## Map2k6 – mitogen-activated protein kinase kinase, Rattus norvegicus

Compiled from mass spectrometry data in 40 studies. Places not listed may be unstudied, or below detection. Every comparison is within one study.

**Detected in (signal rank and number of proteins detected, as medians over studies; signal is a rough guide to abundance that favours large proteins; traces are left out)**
- plantaris muscle [no. 580 of 1100 (1 study)]
- cerebellum molecular layer [no. 1300 of 5100 (1 study)]
- cerebellar white matter [no. 1300 of 4900 (1 study)]
- neurointermediate lobe of pituitary [no. 1600 of 7400 (2 studies, 1500 to 1700)]
- heart primordium [no. 1600 of 7200 (1 study)]
- skeletal muscle [no. 1300 of 3400 (1 study)]
- cerebral cortex [no. 1400 of 3900 (1 study)]
- trigeminal ganglion [no. 1600 of 4800 (1 study)]
- cortical neurons [no. 1400 of 3300 (2 studies, 1300 to 1500)]
- primitive heart tube [no. 2300 of 7100 (1 study)]
- hippocampus [no. 1800 of 4400 (8 studies, middle half 1300 to 2100)]
- medial prefrontal cortex [no. 1900 of 4500 (1 study)]
- kidney [no. 2500 of 7600 (2 studies, 2100 to 3000)]
- brain [no. 1900 of 3900 (3 studies, 1600 to 3100)]
- kidney tubules [no. 2400 of 5900 (1 study)]
- heart [no. 2300 of 4600 (5 studies, 1600 to 2900)]
- medial amygdala [no. 2300 of 4500 (1 study)]
- neocortex [no. 2100 of 3300 (1 study)]
- right ventricle [no. 2700 of 5300 (1 study)]
- frontal cortex [no. 2800 of 5800 (2 studies, 2300 to 3300)]
- thymus [no. 2400 of 3800 (1 study)]
- right atrium [no. 3000 of 5700 (1 study)]
- heart left ventricle [no. 2400 of 3600 (2 studies, 2300 to 2500)]
- spinal cord [no. 3300 of 6700 (2 studies, 1900 to 4600)]
- left ventricle [no. 3200 of 5400 (1 study)]
- left atrium [no. 3300 of 5600 (1 study)]
- glomerulus [no. 3500 of 6200 (1 study)]
- INS-1 cells [no. 3400 of 5000 (1 study)]
- bone marrow mesenchymal stromal cells [no. 4700 of 7300 (1 study)]

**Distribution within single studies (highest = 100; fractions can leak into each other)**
- skeletal muscle 100, lung 20
- fractions of INS-1E cells: cytoplasm 100